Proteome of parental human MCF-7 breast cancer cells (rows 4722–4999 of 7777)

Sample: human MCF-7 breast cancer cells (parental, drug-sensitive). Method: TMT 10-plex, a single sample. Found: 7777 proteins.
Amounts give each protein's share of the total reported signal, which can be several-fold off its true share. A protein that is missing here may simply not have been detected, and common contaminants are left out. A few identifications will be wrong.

Gene	Name	Share (ppm)
RABGGTB	Geranylgeranyl transferase type-2 subunit beta	26
NOS1AP	Carboxyl-terminal PDZ ligand of neuronal nitric oxide synthase protein	26
NEDD1	Protein NEDD1	26
TMSB4X	Thymosin beta-4	26
UXT	Protein UXT	26
SUPT4H1	Transcription elongation factor SPT4	26
PPP1R37	Protein phosphatase 1 regulatory subunit 37	26
SNRNP27	U4/U6.U5 small nuclear ribonucleoprotein 27 kDa protein	26
RBFOX2	RNA binding protein fox-1 homolog 2	26
C1orf52	UPF0690 protein C1orf52	26
COX7C	Cytochrome c oxidase subunit 7C, mitochondrial	26
ATG2A	Autophagy-related protein 2 homolog A	26
NUDT16L1	Tudor-interacting repair regulator protein	26
RPUSD3	Mitochondrial mRNA pseudouridine synthase RPUSD3	26
MB	Myoglobin	26
SYT7	Synaptotagmin-7	26
CHUK	Inhibitor of nuclear factor kappa-B kinase subunit alpha	26
PDK1	[Pyruvate dehydrogenase (acetyl-transferring)] kinase isozyme 1, mitochondrial	26
AFG2B	ATPase family gene 2 protein homolog B	26
IRS1	Insulin receptor substrate 1	26
DNPH1	5-hydroxymethyl-dUMP N-hydrolase	26
DMXL2	DmX-like protein 2	26
CLDN4	Claudin-4	26
GGCX	Vitamin K-dependent gamma-carboxylase	26
PRCP	Lysosomal Pro-X carboxypeptidase	26
FHIT	Bis(5'-adenosyl)-triphosphatase	26
AK6	Adenylate kinase isoenzyme 6	26
GALC	Galactocerebrosidase	26
AP4E1	AP-4 complex subunit epsilon-1	25
TYMP	Thymidine phosphorylase	25
RGS10	Regulator of G-protein signaling 10	25
GNAO1	Guanine nucleotide-binding protein G(o) subunit alpha	25
SDSL	Serine dehydratase-like	25
CP	Ceruloplasmin	25
C2orf49	Ashwin	25
PCYOX1L	Prenylcysteine oxidase-like	25
MTHFS	5-formyltetrahydrofolate cyclo-ligase	25
GTPBP2	GTP-binding protein 2	25
GTSE1	G2 and S phase-expressed protein 1	25
ARHGAP5	Rho GTPase-activating protein 5	25
RNF13	E3 ubiquitin-protein ligase RNF13	25
C2CD2L	Phospholipid transfer protein C2CD2L	25
ADAM9	Disintegrin and metalloproteinase domain-containing protein 9	25
CDC45	Cell division control protein 45 homolog	25
RAB31	Ras-related protein Rab-31	25
CTU2	Cytoplasmic tRNA 2-thiolation protein 2	25
DLGAP5	Disks large-associated protein 5	25
FOXRED2	FAD-dependent oxidoreductase domain-containing protein 2	25
TBC1D23	TBC1 domain family member 23	25
ZNF22	Zinc finger protein 22	25
CCDC50	Coiled-coil domain-containing protein 50	25
MIS12	Protein MIS12 homolog	25
LMBRD2	G-protein coupled receptor-associated protein LMBRD2	25
GDAP2	Ganglioside-induced differentiation-associated protein 2	25
FAM234A	Protein FAM234A	25
DEF6	Differentially expressed in FDCP 6 homolog	25
HASPIN	Serine/threonine-protein kinase haspin	25
H2BC20P	Putative histone H2B type 2-C	25
RTCA	RNA 3'-terminal phosphate cyclase	25
RNASEL	2-5A-dependent ribonuclease	25
SAR1B	Small COPII coat GTPase SAR1B	25
STAT6	Signal transducer and activator of transcription	25
NGRN	Neugrin	25
ZWILCH	Protein zwilch homolog	25
MANBAL	Protein MANBAL	25
CAMSAP2	Calmodulin-regulated spectrin-associated protein 2	25
KAT6A	Histone acetyltransferase	25
DPM3	Dolichol-phosphate mannosyltransferase subunit 3	25
JPH1	Junctophilin-1	25
CHEK2	Serine/threonine-protein kinase Chk2	25
SLC30A5	Proton-coupled zinc antiporter SLC30A5	25
XRCC4	DNA repair protein XRCC4	25
HPS6	BLOC-2 complex member HPS6	25
NSL1	Kinetochore-associated protein NSL1 homolog	25
PSMC3IP	Homologous-pairing protein 2 homolog	25
AHNAK2	Protein AHNAK2	25
SIRT3	NAD-dependent protein deacetylase sirtuin-3, mitochondrial	25
FBXL18	F-box/LRR-repeat protein 18	25
FLYWCH2	FLYWCH family member 2	25
CCN1	CCN family member 1	25
SEZ6L2	Seizure 6-like protein 2	25
MARK3	Non-specific serine/threonine protein kinase	25
MTNAP1	Mitochondrial nucleoid-associated protein 1	25
CCNK	Cyclin-K	25
RBM24	RNA-binding protein 24	25
AGPAT2	1-acyl-sn-glycerol-3-phosphate acyltransferase beta	25
PARP4	Protein mono-ADP-ribosyltransferase PARP4	25
FNTA	Protein farnesyltransferase/geranylgeranyltransferase type-1 subunit alpha	25
APAF1	Apoptotic protease-activating factor 1	25
PRMT9	Protein arginine N-methyltransferase 9	25
FAM210A	Protein FAM210A	25
SELENOS	Selenoprotein S	25
NUDCD2	NudC domain-containing protein 2	25
ACTR5	Actin-related protein 5	25
SH3PXD2B	SH3 and PX domain-containing protein 2B	25
NR2F6	Nuclear receptor subfamily 2 group F member 6	25
LARGE1	LARGE xylosyl- and glucuronyltransferase 1	25
MRPL18	Large ribosomal subunit protein uL18m	25
NF2	Merlin	25
PGGT1B	Geranylgeranyl transferase type-1 subunit beta	25
ARHGAP10	Rho GTPase-activating protein 10	25
RAMAC	RNA guanine-N7 methyltransferase activating subunit	24
ARRDC1	Arrestin domain-containing protein 1	24
ACTR1B	Beta-centractin	24
ALG6	Dolichyl pyrophosphate Man9GlcNAc2 alpha-1,3-glucosyltransferase	24
STX8	Syntaxin-8	24
PLXND1	Plexin-D1	24
ZBTB40	Zinc finger and BTB domain-containing protein 40	24
GSDMD	Gasdermin-D	24
IGSF8	Immunoglobulin superfamily member 8	24
LZIC	Protein LZIC	24
ZBTB21	Zinc finger and BTB domain-containing protein 21	24
ARFGAP3	ADP-ribosylation factor GTPase-activating protein 3	24
MPC2	Mitochondrial pyruvate carrier	24
POLR2J	DNA-directed RNA polymerase II subunit RPB11-a	24
C8orf33	UPF0488 protein C8orf33	24
GRAMD4	GRAM domain-containing protein 4	24
CIAO3	Cytosolic iron-sulfur assembly component 3	24
SULT1A4	Sulfotransferase 1A4	24
DHX35	RNA helicase	24
CDH3	Cadherin-3	24
ERCC4	DNA repair endonuclease XPF	24
CTSZ	Cathepsin X	24
DCAF11	DDB1- and CUL4-associated factor 11	24
CNOT8	CCR4-NOT transcription complex subunit 8	24
SCRN2	Secernin-2	24
PPP4R1	Serine/threonine-protein phosphatase 4 regulatory subunit 1	24
H2BC26	Histone H2B type 3-B	24
WDR41	WD repeat-containing protein 41	24
TSTD1	Thiosulfate:glutathione sulfurtransferase	24
DRAP1	Dr1-associated corepressor	24
RAB39B	Ras-related protein Rab-39B	24
SNAPIN	SNARE-associated protein Snapin	24
ABRAXAS1	BRCA1-A complex subunit Abraxas 1	24
P2RX4	P2X purinoceptor 4	24
OBSL1	Obscurin-like protein 1	24
ADO	2-aminoethanethiol dioxygenase	24
RNF25	E3 ubiquitin-protein ligase RNF25	24
BSDC1	BSD domain-containing protein 1	24
TNRC18	Trinucleotide repeat-containing gene 18 protein	24
CZIB	CXXC motif containing zinc binding protein	24
FRK	Tyrosine-protein kinase FRK	24
STS	Steryl-sulfatase	24
SLFN5	Schlafen family member 5	24
PIK3R2	Phosphatidylinositol 3-kinase regulatory subunit beta	24
MOCS1	Molybdenum cofactor biosynthesis protein 1	24
JADE2	E3 ubiquitin-protein ligase Jade-2	24
ZWINT	Outer kinetochore KNL1 complex subunit ZWINT	24
FOSL1	Fos-related antigen 1	24
TRIM27	Zinc finger protein RFP	24
MBLAC2	Acyl-coenzyme A thioesterase MBLAC2	24
ECD	Protein ecdysoneless homolog	24
ZCCHC9	Zinc finger CCHC domain-containing protein 9	24
PROM2	Prominin-2	24
POMT1	Protein O-mannosyl-transferase 1	24
GALM	Galactose mutarotase	24
USP28	Ubiquitin carboxyl-terminal hydrolase 28	24
FARP2	FERM, ARHGEF and pleckstrin domain-containing protein 2	24
EBAG9	Receptor-binding cancer antigen-expressed on SiSo cells	24
SLC16A7	Monocarboxylate transporter 2	24
PAFAH2	Platelet-activating factor acetylhydrolase 2, cytoplasmic	24
MAP4K4	Mitogen-activated protein kinase kinase kinase kinase 4	24
UCK2	Uridine/cytidine kinase	24
AGPS	Alkyldihydroxyacetonephosphate synthase, peroxisomal	24
C1GALT1	Glycoprotein-N-acetylgalactosamine 3-beta-galactosyltransferase 1	24
MAGI1	Membrane-associated guanylate kinase, WW and PDZ domain-containing protein 1	24
ARSA	Arylsulfatase A	24
DSCC1	Sister chromatid cohesion protein DCC1	24
WDR6	WD repeat-containing protein 6	24
ULK3	Serine/threonine-protein kinase ULK3	24
TRIM14	Tripartite motif-containing protein 14	24
UBE2E2	Ubiquitin-conjugating enzyme E2 E2	24
RNPC3	RNA-binding region-containing protein 3	24
MRPL33	Large ribosomal subunit protein bL33m	24
TRPT1	tRNA 2'-phosphotransferase 1	24
MYC	Myc proto-oncogene protein	24
BTD	Biotinidase	24
AGAP3	Arf-GAP with GTPase, ANK repeat and PH domain-containing protein 3	24
SMAP2	Stromal membrane-associated protein 2	24
ABCA12	Glucosylceramide transporter ABCA12	24
NMI	N-myc-interactor	24
PRKAR2B	cAMP-dependent protein kinase type II-beta regulatory subunit	24
MSRA	Mitochondrial peptide methionine sulfoxide reductase	24
PLPP2	Phospholipid phosphatase 2	24
SEPTIN10	Septin-10	24
DSN1	Kinetochore-associated protein DSN1 homolog	24
TMEM106B	Transmembrane protein 106B	24
AP4M1	AP-4 complex subunit mu-1	23
LDAF1	Lipid droplet assembly factor 1	23
SAMD4B	Protein Smaug homolog 2	23
GNB1L	Guanine nucleotide-binding protein subunit beta-like protein 1	23
SUPT7L	STAGA complex 65 subunit gamma	23
ALG8	Alpha-1,3-glucosyltransferase	23
CNOT9	CCR4-NOT transcription complex subunit 9	23
STAM	Signal transducing adapter molecule 1	23
UVRAG	UV radiation resistance-associated gene protein	23
BLOC1S2	Biogenesis of lysosome-related organelles complex 1 subunit 2	23
CRELD2	Protein disulfide isomerase CRELD2	23
POLR3F	DNA-directed RNA polymerase III subunit RPC6	23
NEFH	Neurofilament heavy polypeptide	23
UBE2V2	Ubiquitin-conjugating enzyme E2 variant 2	23
ZFAND1	AN1-type zinc finger protein 1	23
NUDT4	Diphosphoinositol polyphosphate phosphohydrolase 2	23
HOMER1	Homer protein homolog 1	23
SHARPIN	Sharpin	23
TRMT61A	tRNA (adenine(58)-N(1))-methyltransferase catalytic subunit TRMT61A	23
SLC5A6	Sodium-dependent multivitamin transporter	23
UBA3	NEDD8-activating enzyme E1 catalytic subunit	23
CCNY	Cyclin-Y	23
BORCS8	BLOC-1-related complex subunit 8	23
RBM23	Probable RNA-binding protein 23	23
SPAST	Spastin	23
LAMB3	Laminin subunit beta-3	23
TTC7A	Tetratricopeptide repeat domain 7A, isoform CRA_a	23
PI4K2B	Phosphatidylinositol 4-kinase type 2-beta	23
MRPS17	Small ribosomal subunit protein uS17m	23
ELF1	ETS-related transcription factor Elf-1	23
SDCBP	Syndecan binding protein (Syntenin), isoform CRA_a	23
IGF1R	Tyrosine-protein kinase receptor	23
FNDC3B	Fibronectin type III domain-containing protein 3B	23
MRPL54	Large ribosomal subunit protein mL54	23
ERCC6	Chimeric ERCC6-PGBD3 protein	23
LZTFL1	Leucine zipper transcription factor-like protein 1	23
DPYSL3	Dihydropyrimidinase-related protein 3	23
OGFOD3	2-oxoglutarate and iron-dependent oxygenase domain-containing protein 3	23
SYT1	Synaptotagmin-1	23
YEATS2	YEATS domain-containing protein 2	23
ENTPD5	Nucleoside diphosphate phosphatase ENTPD5	23
A0A2R8Y600	COMM domain-containing protein	23
ZNF768	Zinc finger protein 768	23
SNX15	Sorting nexin-15	23
MIB1	E3 ubiquitin-protein ligase MIB1	23
NIBAN1	Protein Niban 1	23
HAUS5	HAUS augmin-like complex subunit 5	23
ASF1A	Histone chaperone ASF1A	23
TRAPPC1	Trafficking protein particle complex subunit	23
ATP2B3	Plasma membrane calcium-transporting ATPase 3	23
FADS1	Acyl-CoA (8-3)-desaturase	23
VPS13D	Intermembrane lipid transfer protein VPS13D	23
PCDHB8	Protocadherin beta-8	23
RAB4A	Ras-related protein Rab-4A	23
CGREF1	Cell growth regulator with EF hand domain protein 1	23
SPDL1	Protein Spindly	23
IAH1	Isoamyl acetate-hydrolyzing esterase 1 homolog	23
LDHD	Probable D-lactate dehydrogenase, mitochondrial	23
INPP5F	Phosphatidylinositide phosphatase SAC2	23
RAB11FIP5	Rab11 family-interacting protein 5	23
IRAK1	Interleukin-1 receptor-associated kinase 1	23
UAP1L1	UDP-N-acetylhexosamine pyrophosphorylase-like protein 1	23
TMEM237	Transmembrane protein 237	23
CDCA5	Sororin	23
ATP7A	Copper-transporting ATPase 1	23
RALGAPA1	Ral GTPase-activating protein subunit alpha-1	23
GPR108	Protein GPR108	23
UGCG	Ceramide glucosyltransferase	23
SLBP	Histone RNA hairpin-binding protein	23
SDHC	Succinate dehydrogenase cytochrome b560 subunit, mitochondrial	23
UROD	Uroporphyrinogen decarboxylase	23
DCAF5	DDB1- and CUL4-associated factor 5	23
CDH2	Cadherin-2	23
PHC2	Polyhomeotic-like protein 2	23
SGSH	N-sulphoglucosamine sulphohydrolase	23
HAUS6	HAUS augmin-like complex subunit 6	23
SDK1	Protein sidekick-1	23
RLF	Zinc finger protein Rlf	23
CEP290	Centrosomal protein of 290 kDa	23
ZNF618	Zinc finger protein 618	23
LMO7	LIM domain only protein 7	23
COPS7B	COP9 signalosome complex subunit 7b	23
SLC25A30	Kidney mitochondrial carrier protein 1	23
ESR1	Estrogen receptor	23
SZRD1	SUZ RNA-binding domain-containing	23
ATP6V1G1	V-type proton ATPase subunit G 1	23
PPP1R3D	Protein phosphatase 1 regulatory subunit 3D	23
SURF2	Surfeit locus protein 2	22
TYSND1	Peroxisomal leader peptide-processing protease	22
TUBB2B	Tubulin beta-2B chain	22
ITGA6	Integrin alpha-6	22